Drosophila melanogaster Hsp60A (Heat shock protein 60A) [O02649]

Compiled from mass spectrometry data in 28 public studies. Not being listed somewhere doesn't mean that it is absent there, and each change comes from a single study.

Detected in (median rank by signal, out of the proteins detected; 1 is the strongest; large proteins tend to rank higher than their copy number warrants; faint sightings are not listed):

testis	rank 10 of 5700 (1 study)
embryo	rank 12 of 1600 (1 study)
S2 cells	rank 16 of 1400 (1 study)
S2R+ cells	rank 29 of 4200 (1 study)
flight muscle	rank 27 of 2200 (1 study)
S2 cells (Drosophila melanogaster with Cricket paralysis virus)	rank 18 of 750 (2 studies)
midgut	rank 54 of 1400 (3 studies, 49 to 75)
larva	rank 120 of 5100 (2 studies, 100 to 140)
trachea	rank 52 of 700 (1 study)
prepupa	rank 170 of 6900 (1 study)
whole body	rank 130 of 2500 (4 studies, 42 to 360)
head	rank 230 of 4600 (4 studies, 66 to 450)
preblastoderm embryo extract	rank 460 of 2500 (1 study)
female reproductive tract	rank 440 of 1700 (1 study)
male accessory gland	rank 510 of 1500 (1 study)

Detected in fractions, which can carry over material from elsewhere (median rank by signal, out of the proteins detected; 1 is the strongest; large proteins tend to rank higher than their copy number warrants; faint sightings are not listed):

L2-4 cells, membranes	rank 36 of 3900 (1 study)
ovarian somatic cells, chromatin	rank 26 of 690 (1 study)
L2-4 cells, chromatin	rank 60 of 3400 (1 study)
L2-4 cells, soluble nuclear extract	rank 81 of 3800 (1 study)
Kc167 cells, nucleus	rank 100 of 3600 (1 study)
L2-4 cells, final pellet	rank 120 of 3300 (1 study)
brain, mitochondria	rank 95 of 2000 (1 study)
L2-4 cells, cytoplasm	rank 150 of 3300 (1 study)
S2 cells, lipid droplets	rank 180 of 4100 (1 study)

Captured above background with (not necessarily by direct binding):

catalytic-dead FLAG-HA-dSetDB1 pull-down vs control pull-down — anti-FLAG pull-downs from nuclear extracts of Drosophila melanogaster early embryos — quantified only in dSetDB1 catalytic dead (n=3)
HA-LUBEL 1-872 pull-down vs LacZ control — anti-HA pull-downs from body-wall carcass of third-instar Drosophila melanogaster larvae expressing the transgene in muscle (Mef2-GAL4) — 6x (n=2)
anti-dCoREST pull-down vs IgG control — anti-dCoREST pull-downs from nuclear extracts of Drosophila melanogaster S2 cells — 2.2x (n=4)